**RTN4, Reticulon, Macaca mulatta**

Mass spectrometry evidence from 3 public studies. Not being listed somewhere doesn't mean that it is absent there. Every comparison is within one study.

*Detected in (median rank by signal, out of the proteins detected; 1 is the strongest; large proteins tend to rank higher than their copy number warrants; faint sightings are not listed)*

  ileocecum | no. 170 of 5300 (1 study)
  supramarginal gyrus | no. 190 of 6200 (1 study)
  cecum | no. 210 of 6500 (1 study)
  hippocampus | no. 210 of 5800 (1 study)
  aortic arch | no. 200 of 4800 (1 study)
  stomach | no. 250 of 6600 (1 study)
  superior temporal gyrus | no. 250 of 6000 (1 study)
  carotid artery | no. 220 of 4500 (1 study)
  facial skin | no. 220 of 3400 (1 study)
  lung | no. 290 of 6200 (1 study)
  femoral vein | no. 240 of 3300 (1 study)
  fallopian tube | no. 340 of 6400 (1 study)
  frontal pole | no. 340 of 6000 (1 study)
  duodenum | no. 350 of 5900 (1 study)
  femoral artery | no. 290 of 3500 (1 study)
  skeletal muscle | no. 220 of 2000 (1 study)
  pituitary gland | no. 450 of 7200 (1 study)
  hypothalamus | no. 440 of 6100 (1 study)
  skin of back | no. 430 of 5300 (1 study)
  adrenal gland | no. 500 of 7100 (1 study)
  thymus | no. 510 of 6800 (1 study)
  kidney | no. 510 of 5900 (1 study)
  entorhinal cortex | no. 250 of 1300 (1 study)
  thyroid gland | no. 540 of 5000 (1 study)
  primary visual cortex | no. 260 of 1200 (1 study)
  spleen | no. 640 of 6400 (1 study)
  ovary | no. 560 of 4400 (1 study)
  dorsolateral prefrontal cortex | no. 290 of 1100 (1 study)
  heart | no. 680 of 3300 (1 study)
  pancreas | no. 920 of 5300 (1 study)
  liver | no. 1100 of 4900 (1 study)
  uterus | no. 1400 of 4800 (1 study)

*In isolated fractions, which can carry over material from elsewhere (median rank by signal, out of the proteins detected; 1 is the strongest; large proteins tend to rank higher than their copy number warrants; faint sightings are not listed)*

  prefrontal cortex, heat-stable fraction | no. 31 of 1200 (1 study)